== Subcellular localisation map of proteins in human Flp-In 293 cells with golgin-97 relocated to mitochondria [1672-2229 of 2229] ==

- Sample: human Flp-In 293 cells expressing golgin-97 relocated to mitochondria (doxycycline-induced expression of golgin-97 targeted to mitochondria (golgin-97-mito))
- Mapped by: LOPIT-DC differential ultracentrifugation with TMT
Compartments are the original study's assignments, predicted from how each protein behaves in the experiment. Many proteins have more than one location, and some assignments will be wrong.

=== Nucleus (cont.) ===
- Neuroguidin (NGDN)
- H/ACA ribonucleoprotein complex subunit 2 (NHP2)
- MKI67 FHA domain-interacting nucleolar phosphoprotein (NIFK)
- 60S ribosome subunit biogenesis protein NIP7 homolog (NIP7)
- Uncharacterized protein NKAPD1 (NKAPD1)
- NF-kappa-B-repressing factor (NKRF)
- NK-tumor recognition protein (NKTR): annotated in UniProt as cell membrane
- Notchless protein homolog 1 (NLE1)
- Nicotinamide/nicotinic acid mononucleotide adenylyltransferase 1 (NMNAT1)
- Nucleolar complex protein 2 homolog (NOC2L)
- Nucleolar complex protein 3 homolog (NOC3L)
- Nucleolar complex protein 4 homolog (NOC4L)
- Nucleolar protein 10 (NOL10)
- Nucleolar protein 11 (NOL11)
- Nucleolar protein 6 (NOL6)
- U3 small nucleolar RNA-associated protein NOL7 (NOL7)
- Nucleolar protein 8 (NOL8)
- Polynucleotide 5'-hydroxyl-kinase NOL9 (NOL9)
- Nucleolar MIF4G domain-containing protein 1 (NOM1)
- Nucleolar protein 14 (NOP14)
- Nucleolar protein 16 (NOP16)
- Ribosome biogenesis protein NOP53 (NOP53)
- Nucleolar protein 56 (NOP56)
- Nucleolar protein 58 (NOP58)
- Nucleolar protein 9 (NOP9)
- Nuclear exosome regulator NRDE2 (NRDE2)
- Ribosome biogenesis protein NSA2 homolog (NSA2)
- Non-structural maintenance of chromosomes element 1 homolog (NSMCE1)
- Endonuclease III-like protein 1 (NTHL1)
- Tudor-interacting repair regulator protein (NUDT16L1)
- FMR1-interacting protein NUFIP1 (NUFIP1)
- Nucleolar and spindle-associated protein 1 (NUSAP1)
- Nuclear valosin-containing protein-like (NVL)
- UDP-N-acetylglucosamine--peptide N-acetylglucosaminyltransferase 110 kDa subunit (OGT)
- Origin recognition complex subunit 1 (ORC1)
- Origin recognition complex subunit 4 (ORC4)
- Polyadenylate-binding protein 2 (PABPN1)
- p21-activated protein kinase-interacting protein 1 (PAK1IP1)
- Poly(A)-specific ribonuclease PARN (PARN)
- Protein mono-ADP-ribosyltransferase PARP12 (PARP12)
- PAX3- and PAX7-binding protein 1 (PAXBP1)
- PAX-interacting protein 1 (PAXIP1)
- Pre-mRNA cleavage complex 2 protein Pcf11 (PCF11)
- Polycomb group RING finger protein 5 (PCGF5)
- PCI domain-containing protein 2 (PCID2)
- PEST proteolytic signal-containing nuclear protein (PCNP)
- Protein RRP5 homolog (PDCD11)
- Programmed cell death protein 7 (PDCD7)
- Sister chromatid cohesion protein PDS5 homolog A (PDS5A)
- Proline-, glutamic acid- and leucine-rich protein 1 (PELP1)
- Pescadillo homolog (PES1)
- 6-phosphofructo-2-kinase/fructose-2,6-bisphosphatase 3 (PFKFB3)
- PHD finger protein 10 (PHF10)
- PHD finger protein 23 (PHF23)
- PHD finger-like domain-containing protein 5A (PHF5A)
- PHD finger protein 6 (PHF6)
- PHD and RING finger domain-containing protein 1 (PHRF1)
- PIN2/TERF1-interacting telomerase inhibitor 1 (PINX1)
- Pleiotropic regulator 1 (PLRG1)
- Polyamine-modulated factor 1 (PMF1)
- Pinin (PNN)
- DNA polymerase kappa (POLK)
- DNA-directed RNA polymerase I subunit RPA1 (POLR1A)
- DNA-directed RNA polymerase I subunit RPA2 (POLR1B)
- DNA-directed RNA polymerase I subunit RPA49 (POLR1E)
- DNA-directed RNA polymerase I subunit RPA43 (POLR1F)
- DNA-directed RNA polymerase I subunit RPA34 (POLR1G)
- DNA-directed RNA polymerases I, II, and III subunit RPABC5 (POLR2L)
- Suppressor of SWI4 1 homolog (PPAN)
- Periphilin-1 (PPHLN1)
- Peptidyl-prolyl cis-trans isomerase E (PPIE)
- Peptidyl-prolyl cis-trans isomerase G (PPIG)
- Peptidyl-prolyl cis-trans isomerase H (PPIH)
- Peptidyl-prolyl cis-trans isomerase-like 1 (PPIL1)
- RING-type E3 ubiquitin-protein ligase PPIL2 (PPIL2)
- Peptidyl-prolyl cis-trans isomerase-like 3 (PPIL3)
- Inositol hexakisphosphate and diphosphoinositol-pentakisphosphate kinase 2 (PPIP5K2): annotated in UniProt as cytoplasm and cytosol
- Nuclear inhibitor of protein phosphatase 1 (PPP1R8)
- Peptidylprolyl isomerase domain and WD repeat-containing protein 1 (PPWD1)
- Protein regulator of cytokinesis 1 (PRC1)
- Proline-rich protein PRCC (PRCC)
- PRKR-interacting protein 1 (PRKRIP1)
- Serine/threonine-protein kinase PRP4 homolog (PRP4K)
- Pre-mRNA-splicing factor 18 (PRPF18)
- U4/U6 small nuclear ribonucleoprotein Prp3 (PRPF3)
- U4/U6 small nuclear ribonucleoprotein Prp4 (PRPF4)
- Proline-rich protein 3 (PRR3)
- Polypyrimidine tract-binding protein 2 (PTBP2)
- Pumilio homolog 3 (PUM3)
- Periodic tryptophan protein 1 homolog (PWP1)
- Periodic tryptophan protein 2 homolog (PWP2)
- KH domain-containing RNA-binding protein QKI (QKI)
- DNA repair protein RAD50 (RAD50)
- RPA-related protein RADX (RADX)
- mRNA export factor RAE1 (RAE1)
- Retinoblastoma-associated protein (RB1)
- E3 ubiquitin-protein ligase RBBP6 (RBBP6)
- RNA binding protein fox-1 homolog 2 (RBFOX2)
- Ribosomal biogenesis factor (RBIS)
- RNA-binding protein 12B (RBM12B)
- RNA-binding protein 15 (RBM15)
- Putative RNA-binding protein 15B (RBM15B)
- Probable RNA-binding protein 19 (RBM19)
- RNA-binding protein 20 (RBM20)
- Pre-mRNA-splicing factor RBM22 (RBM22)
- RNA-binding protein 26 (RBM26)
- RNA-binding protein 27 (RBM27)
- RNA-binding protein 28 (RBM28)
- RNA-binding protein 33 (RBM33)
- RNA-binding protein 34 (RBM34)
- RNA-binding protein 4 (RBM4)
- RNA-binding protein 45 (RBM45)
- RNA-binding protein 47 (RBM47)
- RNA-binding protein 4B (RBM4B)
- RNA-binding protein 6 (RBM6)
- RNA-binding protein 7 (RBM7)
- RNA-binding motif protein, X-linked 2 (RBMX2)
- RNA 3'-terminal phosphate cyclase-like protein (RCL1)
- REST corepressor 1 (RCOR1)
- REST corepressor 3 (RCOR3)
- ATP-dependent DNA helicase Q1 (RECQL)
- ATP-dependent DNA helicase Q5 (RECQL5)
- RNA exonuclease 1 homolog (REXO1)
- RNA exonuclease 4 (REXO4)
- Replication factor C subunit 3 (RFC3)
- Replication factor C subunit 4 (RFC4)
- Replication factor C subunit 5 (RFC5)
- Ribosomal oxygenase 2 (RIOX2)
- E3 ubiquitin-protein ligase RLIM (RLIM)
- 2-5A-dependent ribonuclease (RNASEL): annotated in UniProt as cytoplasm and mitochondrion
- E3 ubiquitin-protein ligase BRE1A (RNF20)
- E3 ubiquitin-protein ligase BRE1B (RNF40)
- RNA-binding region-containing protein 3 (RNPC3)
- Ribosome production factor 1 (RPF1)
- Ribosome production factor 2 homolog (RPF2)
- Ribosomal protein uL30-like (RPL7L1)
- Regulation of nuclear pre-mRNA domain-containing protein 1A (RPRD1A)
- Regulation of nuclear pre-mRNA domain-containing protein 1B (RPRD1B)
- Regulation of nuclear pre-mRNA domain-containing protein 2 (RPRD2)
- Active regulator of SIRT1 (RPS19BP1)
- Ribosomal protein S6 kinase beta-2 (RPS6KB2)
- Ribosomal RNA processing protein 1 homolog A (RRP1)
- RRP12-like protein (RRP12)
- RRP15-like protein (RRP15)
- Ribosomal RNA processing protein 1 homolog B (RRP1B)
- Ribosomal RNA-processing protein 7 homolog A (RRP7A)
- Ribosomal RNA-processing protein 8 (RRP8)
- U3 small nucleolar RNA-interacting protein 2 (RRP9)
- Ribosome biogenesis regulatory protein homolog (RRS1)
- Lysine-specific demethylase 9 (RSBN1)
- Lysine-specific demethylase RSBN1L (RSBN1L)
- Probable ribosome biogenesis protein RLP24 (RSL24D1)
- Serine/Arginine-related protein 53 (RSRC1)
- Replication termination factor 2 (RTF2)
- Splicing factor, arginine/serine-rich 19 (SCAF1)
- Protein SCAF11 (SCAF11)
- SR-related and CTD-associated factor 4 (SCAF4)
- SR-related and CTD-associated factor 8 (SCAF8)
- Protein SDA1 homolog (SDAD1)
- Splicing regulator SDE2 (SDE2)
- Nucleoporin SEH1 (SEH1L)
- Sentrin-specific protease 1 (SENP1)
- Sentrin-specific protease 3 (SENP3)
- Sentrin-specific protease 6 (SENP6)
- Histone-lysine N-methyltransferase SETD1A (SETD1A)
- Histone-lysine N-methyltransferase SETD2 (SETD2)
- Probable helicase senataxin (SETX)
- Splicing factor 3B subunit 6 (SF3B6)
- SH3 and PX domain-containing protein 2B (SH3PXD2B): annotated in UniProt as cytoplasm and cell projection
- SIN3-HDAC complex-associated factor (SINHCAF)
- SKA complex subunit 1 (SKA1)
- Spindle and kinetochore-associated protein 2 (SKA2)
- Spindle and kinetochore-associated protein 3 (SKA3)
- SAFB-like transcription modulator (SLTM)
- Pre-mRNA-splicing factor SLU7 (SLU7)
- Ribosome biogenesis protein SLX9 homolog (SLX9)
- Mothers against decapentaplegic homolog 3 (SMAD3)
- Mothers against decapentaplegic homolog 5 (SMAD5)
- SWI/SNF-related matrix-associated actin-dependent regulator of chromatin subfamily A-like protein 1 (SMARCAL1)
- Survival of motor neuron-related-splicing factor 30 (SMNDC1)
- WD40 repeat-containing protein SMU1 (SMU1)
- snRNA-activating protein complex subunit 4 (SNAPC4)
- Vacuolar-sorting protein SNF8 (SNF8)
- Smad nuclear-interacting protein 1 (SNIP1)
- U11/U12 small nuclear ribonucleoprotein 48 kDa protein (SNRNP48)
- Putative small nuclear ribonucleoprotein G-like protein 15 (SNRPGP15)
- NHP2-like protein 1 (SNU13)
- SNW domain-containing protein 1 (SNW1)
- 28S rRNA (uridine-N(3))-methyltransferase (SPOUT1)
- DNA-dependent metalloprotease SPRTN (SPRTN)
- Protein SPT2 homolog (SPTY2D1)
- Splicing regulatory glutamine/lysine-rich protein 1 (SREK1)
- Serum response factor-binding protein 1 (SRFBP1): annotated in UniProt as cytoplasm and perinuclear region
- Serine/arginine-rich splicing factor 12 (SRSF12)
- STING ER exit protein (STEEP1)
- SURP and G-patch domain-containing protein 1 (SUGP1)
- SURP and G-patch domain-containing protein 2 (SUGP2)
- STAGA complex 65 subunit gamma (SUPT7L)
- Surfeit locus protein 6 (SURF6)
- Pre-mRNA-splicing factor SYF2 (SYF2)
- Symplekin (SYMPK)
- Transcription initiation factor TFIID subunit 10 (TAF10)
- Transcription initiation factor TFIID subunit 2 (TAF2)
- TAF5-like RNA polymerase II p300/CBP-associated factor-associated factor 65 kDa subunit 5L (TAF5L)
- Transcription initiation factor TFIID subunit 7 (TAF7)
- Transcription initiation factor TFIID subunit 8 (TAF8)
- F-box-like/WD repeat-containing protein TBL1X (TBL1X)
- F-box-like/WD repeat-containing protein TBL1XR1 (TBL1XR1)
- Transducin beta-like protein 3 (TBL3)
- Transcription elongation factor A protein 1 (TCEA1)
- Transcription elongation regulator 1 (TCERG1)
- Transcription factor 12 (TCF12)
- Poly(A) RNA polymerase GLD2 (TENT2)
- Terminal nucleotidyltransferase 4B (TENT4B)
- Testis-expressed protein 10 (TEX10)
- Tuftelin-interacting protein 11 (TFIP11)
- 52 kDa repressor of the inhibitor of the protein kinase (THAP12)
- Peroxynitrite isomerase THAP4 (THAP4)
- THO complex subunit 3 (THOC3)
- Nucleolysin TIAR (TIAL1)
- Serine/threonine-protein kinase tousled-like 1 (TLK1)
- Serine/threonine-protein kinase tousled-like 2 (TLK2)
- Tubulin polymerization-promoting protein (TPPP)
- Nucleoprotein TPR (TPR)
- Transcription intermediary factor 1-alpha (TRIM24)
- E3 ubiquitin-protein ligase TRIM9 (TRIM9): annotated in UniProt as cytoplasm and cell projection
- E3 ubiquitin-protein ligase TRIP12 (TRIP12)
- Telomerase RNA component interacting RNase (TRIR)
- tRNA (guanine(27)-N(2))-dimethyltransferase (TRMT1L)
- Transformation/transcription domain-associated protein (TRRAP)
- Testis-specific Y-encoded-like protein 2 (TSPYL2)
- Tetratricopeptide repeat protein 14 (TTC14)
- Ubiquitin-conjugating enzyme E2 S (UBE2S)
- Ubiquitin-like protein 5 (UBL5)
- BRCA1-A complex subunit RAP80 (UIMC1)
- Nucleolar pre-ribosomal-associated protein 1 (URB1)
- Unhealthy ribosome biogenesis protein 2 homolog (URB2)
- Ubiquitin carboxyl-terminal hydrolase 1 (USP1)
- Ubiquitin carboxyl-terminal hydrolase 36 (USP36)
- Ubiquitin carboxyl-terminal hydrolase 39 (USP39)
- Ubiquitin carboxyl-terminal hydrolase 7 (USP7)
- Probable U3 small nucleolar RNA-associated protein 11 (UTP11)
- U3 small nucleolar RNA-associated protein 14 homolog A (UTP14A)
- U3 small nucleolar RNA-associated protein 15 homolog (UTP15)
- U3 small nucleolar RNA-associated protein 18 homolog (UTP18)
- Small subunit processome component 20 homolog (UTP20)
- U3 small nucleolar RNA-associated protein 25 homolog (UTP25)
- Something about silencing protein 10 (UTP3)
- U3 small nucleolar RNA-associated protein 4 homolog (UTP4)
- U3 small nucleolar RNA-associated protein 6 homolog (UTP6)
- Protein virilizer homolog (VIRMA)
- Vacuolar protein-sorting-associated protein 25 (VPS25)
- Vacuolar protein-sorting-associated protein 36 (VPS36)
- Serine/threonine-protein kinase VRK1 (VRK1)
- WW domain-containing adapter protein with coiled-coil (WAC)
- WW domain-binding protein 11 (WBP11)
- Ribosome biogenesis protein WDR12 (WDR12)
- WD repeat-containing protein 18 (WDR18)
- WD repeat-containing protein 3 (WDR3)
- pre-mRNA 3' end processing protein WDR33 (WDR33)
- WD repeat-containing protein 36 (WDR36)
- WD repeat-containing protein 43 (WDR43)
- WD repeat-containing protein 46 (WDR46)
- WD repeat-containing protein 5 (WDR5)
- WD repeat-containing protein 74 (WDR74)
- WD repeat-containing protein 75 (WDR75)
- WD repeat-containing protein 76 (WDR76)
- WD repeat-containing protein 82 (WDR82)
- WD repeat-containing protein 89 (WDR89)
- Bifunctional 3'-5' exonuclease/ATP-dependent helicase WRN (WRN)
- Pre-mRNA-splicing regulator WTAP (WTAP)
- Pre-mRNA-splicing factor SYF1 (XAB2)
- Splicing factor YJU2 (YJU2)
- YLP motif-containing protein 1 (YLPM1)
- YTH domain-containing protein 1 (YTHDC1)
- YY1-associated protein 1 (YY1AP1)
- Zinc finger and BTB domain-containing protein 21 (ZBTB21)
- Zinc finger CCCH domain-containing protein 11A (ZC3H11A)
- Zinc finger CCCH domain-containing protein 13 (ZC3H13)
- Zinc finger CCCH domain-containing protein 14 (ZC3H14)
- Zinc finger CCCH domain-containing protein 4 (ZC3H4)
- Zinc finger CCCH domain-containing protein 8 (ZC3H8)
- Zinc finger CCHC domain-containing protein 8 (ZCCHC8)
- Zinc finger CCHC domain-containing protein 9 (ZCCHC9)
- Zinc finger CCHC-type and RNA-binding motif-containing protein 1 (ZCRB1)
- DBF4-type zinc finger-containing protein 2 (ZDBF2)
- Zinc finger C3H1 domain-containing protein (ZFC3H1)
- E3 ubiquitin-protein ligase ZFP91 (ZFP91)
- Zinc finger RNA-binding protein (ZFR)
- Zinc finger matrin-type protein 2 (ZMAT2)
- Zinc finger protein 106 (ZNF106)
- BUB3-interacting and GLEBS motif-containing protein ZNF207 (ZNF207)
- Zinc finger protein 281 (ZNF281)
- Zinc finger protein 316 (ZNF316)
- Zinc finger protein 346 (ZNF346)
- Zinc finger protein 385A (ZNF385A)
- E3 SUMO-protein ligase ZNF451 (ZNF451)
- Zinc finger protein 574 (ZNF574)
- Zinc finger protein 609 (ZNF609)
- Zinc finger protein 771 (ZNF771)
- Zinc finger protein 787 (ZNF787)
- Zinc finger protein 829 (ZNF829)
- Zinc finger protein 830 (ZNF830)
- Zinc finger protein 845 (ZNF845)
- Zinc finger protein 91 (ZNF91)

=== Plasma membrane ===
- Disintegrin and metalloproteinase domain-containing protein 17 (ADAM17)
- Adenylate cyclase type 9 (ADCY9)
- Adhesion G protein-coupled receptor L1 (ADGRL1)
- Adhesion G protein-coupled receptor L2 (ADGRL2)
- Adiponectin receptor protein 1 (ADIPOR1)
- CD166 antigen (ALCAM)
- Anoctamin-6 (ANO6)
- Sodium/potassium-transporting ATPase subunit alpha-1 (ATP1A1)
- Sodium/potassium-transporting ATPase subunit beta-1 (ATP1B1)
- Plasma membrane calcium-transporting ATPase 1 (ATP2B1)
- Plasma membrane calcium-transporting ATPase 4 (ATP2B4)
- Basal cell adhesion molecule (BCAM)
- Basigin (BSG)
- Butyrophilin subfamily 2 member A1 (BTN2A1)
- Cell adhesion molecule 1 (CADM1)
- Cyclin-Y (CCNY)
- Cyclin-Y-like protein 1 (CCNYL1)
- CD276 antigen (CD276)
- Leukocyte surface antigen CD47 (CD47)
- Complement decay-accelerating factor (CD55)
- Cadherin-2 (CDH2)
- Metal transporter CNNM3 (CNNM3)
- 2',3'-cyclic-nucleotide 3'-phosphodiesterase (CNP)
- Contactin-1 (CNTN1)
- Casein kinase I isoform gamma-3 (CSNK1G3): annotated in UniProt as cytoplasm
- Carboxy-terminal domain RNA polymerase II polypeptide A small phosphatase 1 (CTDSP1): annotated in UniProt as nucleus
- Catenin alpha-1 (CTNNA1)
- Catenin beta-1 (CTNNB1)
- Coxsackievirus and adenovirus receptor (CXADR)
- Discoidin, CUB and LCCL domain-containing protein 2 (DCBLD2)
- DnaJ homolog subfamily C member 5 (DNAJC5)
- Desmoglein-2 (DSG2)
- Ephrin-B1 (EFNB1)
- Ephrin-B2 (EFNB2)
- Epidermal growth factor receptor (EGFR)
- Ectonucleotide pyrophosphatase/phosphodiesterase family member 1 (ENPP1)
- Band 4.1-like protein 3 (EPB41L3)
- Epithelial cell adhesion molecule (EPCAM)
- Ephrin type-A receptor 2 (EPHA2)
- Ephrin type-A receptor 4 (EPHA4)
- Ephrin type-A receptor 7 (EPHA7)
- Ephrin type-B receptor 2 (EPHB2)
- Ephrin type-B receptor 4 (EPHB4)
- Junctional adhesion molecule A (F11R)
- Tumor necrosis factor receptor superfamily member 6 (FAS)
- Formin-like protein 2 (FMNL2): annotated in UniProt as cytoplasm
- Fibroblast growth factor receptor substrate 2 (FRS2): annotated in UniProt as endomembrane system
- Growth arrest-specific protein 1 (GAS1)
- Guanine nucleotide-binding protein subunit alpha-11 (GNA11)
- Guanine nucleotide-binding protein subunit alpha-13 (GNA13)
- Guanine nucleotide-binding protein G(i) subunit alpha-3 (GNAI3)
- Guanine nucleotide-binding protein G(q) subunit alpha (GNAQ)
- Guanine nucleotide-binding protein G(I)/G(S)/G(O) subunit gamma-5 (GNG5)
- Golgin subfamily A member 7 (GOLGA7): annotated in UniProt as Golgi
- Glypican-4 (GPC4)
- G protein-regulated inducer of neurite outgrowth 1 (GPRIN1)
- HLA class I histocompatibility antigen, A alpha chain (HLA-A)
- Insulin-like growth factor 1 receptor (IGF1R)
- Interleukin-6 receptor subunit beta (IL6ST)
- Inositol polyphosphate-5-phosphatase A (INPP5A)
- Insulin receptor (INSR)
- Integrin alpha-1 (ITGA1)
- Integrin alpha-2 (ITGA2)
- Integrin alpha-5 (ITGA5)
- Integrin alpha-V (ITGAV)
- Integrin beta-1 (ITGB1)
- Integrin beta-5 (ITGB5)
- Tyrosine-protein kinase JAK1 (JAK1): annotated in UniProt as endomembrane system
- GTPase KRas (KRAS)
- Leucine-rich repeat-containing protein 57 (LRRC57)
- Volume-regulated anion channel subunit LRRC8A (LRRC8A)
- Lipolysis-stimulated lipoprotein receptor (LSR)
- Tyrosine-protein kinase Lyn (LYN)
- DBH-like monooxygenase protein 1 (MOXD1): annotated in UniProt as endoplasmic reticulum
- Myelin protein zero-like protein 1 (MPZL1)
- Neural cell adhesion molecule 1 (NCAM1)
- Natural cytotoxicity triggering receptor 3 ligand 1 (NCR3LG1)
- Nectin-2 (NECTIN2)
- GTPase NRas (NRAS)
- Neuropilin-1 (NRP1)
- Protocadherin-7 (PCDH7)
- Plexin-A1 (PLXNA1)
- Plexin-B2 (PLXNB2)
- Presenilin-1 (PSEN1)
- Receptor-type tyrosine-protein phosphatase F (PTPRF)
- Receptor-type tyrosine-protein phosphatase kappa (PTPRK)
- Poliovirus receptor (PVR)
- Ras-related protein Rab-35 (RAB35)
- Ras-related protein Rab-8B (RAB8B)
- Ras-related protein Ral-A (RALA)
- Ras-related protein Ral-B (RALB)
- Ras-related protein Rap-1A (RAP1A)
- Ras-related protein Rap-2b (RAP2B): annotated in UniProt as recycling endosome membrane
- Ras-related protein Rap-2c (RAP2C): annotated in UniProt as cytoplasm and recycling endosome membrane
- Raftlin (RFTN1)
- Rho-related GTP-binding protein RhoG (RHOG)
- Ras-related protein R-Ras2 (RRAS2)
- Syndecan-4 (SDC4)
- Solute carrier family 12 member 7 (SLC12A7)
- Monocarboxylate transporter 1 (SLC16A1)
- Neutral amino acid transporter A (SLC1A4)
- Solute carrier family 2, facilitated glucose transporter member 1 (SLC2A1)
- Sodium-coupled neutral amino acid symporter 2 (SLC38A2)
- Zinc transporter ZIP10 (SLC39A10)
- Metal cation symporter ZIP14 (SLC39A14)
- Multidrug and toxin extrusion protein 1 (SLC47A1)
- High affinity cationic amino acid transporter 1 (SLC7A1)
- Large neutral amino acids transporter small subunit 1 (SLC7A5)
- Synaptosomal-associated protein 23 (SNAP23)
- Kunitz-type protease inhibitor 2 (SPINT2)
- Proto-oncogene tyrosine-protein kinase Src (SRC)
- Syntaxin-3 (STX3)
- Syntaxin-4 (STX4)
- Syntaxin-binding protein 3 (STXBP3)
- Tumor necrosis factor receptor superfamily member 10D (TNFRSF10D)
- UL16-binding protein 3 (ULBP3)
- Netrin receptor UNC5B (UNC5B)
- Tyrosine-protein kinase Yes (YES1)

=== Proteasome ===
- Proteasomal ubiquitin receptor ADRM1 (ADRM1)
- Proteasome subunit alpha type-1 (PSMA1)
- Proteasome subunit alpha type-2 (PSMA2)
- Proteasome subunit alpha type-3 (PSMA3)
- Proteasome subunit alpha type-4 (PSMA4)
- Proteasome subunit alpha type-5 (PSMA5)
- Proteasome subunit alpha type-6 (PSMA6)
- Proteasome subunit alpha type-7 (PSMA7)
- Proteasome subunit beta type-1 (PSMB1)
- Proteasome subunit beta type-2 (PSMB2)
- Proteasome subunit beta type-3 (PSMB3)
- Proteasome subunit beta type-4 (PSMB4)
- Proteasome subunit beta type-5 (PSMB5)
- Proteasome subunit beta type-6 (PSMB6)
- Proteasome subunit beta type-7 (PSMB7)
- 26S proteasome regulatory subunit 4 (PSMC1)
- 26S proteasome regulatory subunit 7 (PSMC2)
- 26S proteasome regulatory subunit 6B (PSMC4)
- 26S proteasome non-ATPase regulatory subunit 1 (PSMD1)
- 26S proteasome non-ATPase regulatory subunit 11 (PSMD11)
- 26S proteasome non-ATPase regulatory subunit 12 (PSMD12)
- 26S proteasome non-ATPase regulatory subunit 13 (PSMD13)
- 26S proteasome non-ATPase regulatory subunit 14 (PSMD14)
- 26S proteasome non-ATPase regulatory subunit 2 (PSMD2)
- 26S proteasome non-ATPase regulatory subunit 3 (PSMD3)
- 26S proteasome non-ATPase regulatory subunit 6 (PSMD6)
- 26S proteasome non-ATPase regulatory subunit 8 (PSMD8)
- Proteasome activator complex subunit 2 (PSME2)
- Proteasome activator complex subunit 4 (PSME4)
- Serine/threonine-protein kinase RIO2 (RIOK2)
- Thioredoxin domain-containing protein 9 (TXNDC9)
- Ubiquitin-protein ligase E3A (UBE3A)
- Ubiquitin carboxyl-terminal hydrolase isozyme L5 (UCHL5)

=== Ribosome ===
- ATP-binding cassette sub-family F member 2 (ABCF2)
- Protein argonaute-1 (AGO1)
- Ankyrin repeat domain-containing protein 17 (ANKRD17)
- ASNSD1 upstream open reading frame protein (ASDURF)
- CCR4-NOT transcription complex subunit 1 (CNOT1)
- CCR4-NOT transcription complex subunit 10 (CNOT10)
- CCR4-NOT transcription complex subunit 11 (CNOT11)
- CCR4-NOT transcription complex subunit 3 (CNOT3)
- CCR4-NOT transcription complex subunit 9 (CNOT9)
- ATP-dependent RNA helicase DHX29 (DHX29)
- Dynein axonemal assembly factor 10 (DNAAF10): annotated in UniProt as dynein axonemal particle
- Developmentally-regulated GTP-binding protein 1 (DRG1)
- Erythroid differentiation-related factor 1 (EDRF1): annotated in UniProt as nucleus
- Eukaryotic translation initiation factor 2A (EIF2A)
- Peptidyl-prolyl cis-trans isomerase FKBP3 (FKBP3): annotated in UniProt as nucleus
- Ras GTPase-activating protein-binding protein 2 (G3BP2)
- Stalled ribosome sensor GCN1 (GCN1)
- Gametogenetin-binding protein 2 (GGNBP2)
- Vasculin (GPBP1)
- Vasculin-like protein 1 (GPBP1L1): annotated in UniProt as nucleus
- E3 ISG15--protein ligase HERC5 (HERC5)
- Inhibitor of Bruton tyrosine kinase (IBTK)
- Protein LSM14 homolog B (LSM14B)
- Mapk-regulated corepressor-interacting protein 1 (MCRIP1)
- Multiple myeloma tumor-associated protein 2 (MMTAG2)
- Glycylpeptide N-tetradecanoyltransferase 1 (NMT1)
- ORC ubiquitin ligase 1 (OBI1): annotated in UniProt as chromosome
- Interferon-inducible double-stranded RNA-dependent protein kinase activator A (PRKRA)
- Small ribosomal subunit protein RACK1 (RACK1)
- RING finger protein 214 (RNF214)
- Large ribosomal subunit protein uL16 (RPL10)
- Large ribosomal subunit protein uL1 (RPL10A)
- Large ribosomal subunit protein uL5 (RPL11)
- Large ribosomal subunit protein uL11 (RPL12)
- Large ribosomal subunit protein eL13 (RPL13)
- Large ribosomal subunit protein uL13 (RPL13A)
- Large ribosomal subunit protein eL14 (RPL14)
- Large ribosomal subunit protein eL15 (RPL15)
- Large ribosomal subunit protein eL19 (RPL19)
- Large ribosomal subunit protein eL21 (RPL21)
- Large ribosomal subunit protein eL22 (RPL22)
- Large ribosomal subunit protein uL14 (RPL23)
- Large ribosomal subunit protein uL23 (RPL23A)
- Large ribosomal subunit protein eL24 (RPL24)
- Large ribosomal subunit protein uL24 (RPL26)
- Large ribosomal subunit protein eL27 (RPL27)
- Large ribosomal subunit protein uL15 (RPL27A)
- Large ribosomal subunit protein eL28 (RPL28)
- Large ribosomal subunit protein eL29 (RPL29)
- Large ribosomal subunit protein eL30 (RPL30)
- Large ribosomal subunit protein eL31 (RPL31)
- Large ribosomal subunit protein eL34 (RPL34)
- Large ribosomal subunit protein uL29 (RPL35)
- Large ribosomal subunit protein eL33 (RPL35A)
- Large ribosomal subunit protein eL36 (RPL36)
- Ribosomal protein eL42-like (RPL36AL)
- Large ribosomal subunit protein eL37 (RPL37)
- Large ribosomal subunit protein eL43 (RPL37A)
- Large ribosomal subunit protein eL38 (RPL38)
- Large ribosomal subunit protein uL4 (RPL4)
- Large ribosomal subunit protein uL18 (RPL5)
- Large ribosomal subunit protein eL6 (RPL6)
- Large ribosomal subunit protein uL30 (RPL7)
- Large ribosomal subunit protein eL8 (RPL7A)
- Large ribosomal subunit protein uL2 (RPL8)
- Large ribosomal subunit protein uL6 (RPL9)
- Large ribosomal subunit protein uL10 (RPLP0)
- Large ribosomal subunit protein P1 (RPLP1)
- Small ribosomal subunit protein eS10 (RPS10)
- Small ribosomal subunit protein uS17 (RPS11)
- Small ribosomal subunit protein eS12 (RPS12)
- Small ribosomal subunit protein uS15 (RPS13)
- Small ribosomal subunit protein uS11 (RPS14)
- Small ribosomal subunit protein uS19 (RPS15)
- Small ribosomal subunit protein uS8 (RPS15A)
- Small ribosomal subunit protein uS9 (RPS16)
- Small ribosomal subunit protein uS13 (RPS18)
- Small ribosomal subunit protein eS19 (RPS19)
- Small ribosomal subunit protein uS5 (RPS2)
- Small ribosomal subunit protein uS10 (RPS20)
- Small ribosomal subunit protein eS21 (RPS21)
- Small ribosomal subunit protein uS12 (RPS23)
- Small ribosomal subunit protein eS26 (RPS26)
- Small ribosomal subunit protein eS27 (RPS27)
- Small ribosomal subunit protein eS28 (RPS28)
- Small ribosomal subunit protein uS3 (RPS3)
- Small ribosomal subunit protein eS1 (RPS3A)
- Small ribosomal subunit protein eS4, X isoform (RPS4X)
- Small ribosomal subunit protein eS6 (RPS6)
- Small ribosomal subunit protein eS7 (RPS7)
- Small ribosomal subunit protein eS8 (RPS8)
- Small ribosomal subunit protein uS4 (RPS9)
- Small ribosomal subunit protein uS2 (RPSA)
- Sacsin (SACS)
- RING finger protein unkempt homolog (UNK)
- Unconventional prefoldin RPB5 interactor 1 (URI1)
- Ubiquitin carboxyl-terminal hydrolase 10 (USP10)
- Serine/threonine-protein kinase WNK1 (WNK1)
- YTH domain-containing family protein 1 (YTHDF1)
- YTH domain-containing family protein 3 (YTHDF3)
- Zinc finger CCCH domain-containing protein 15 (ZC3H15)
- Zinc finger CCCH domain-containing protein 7B (ZC3H7B): annotated in UniProt as nucleus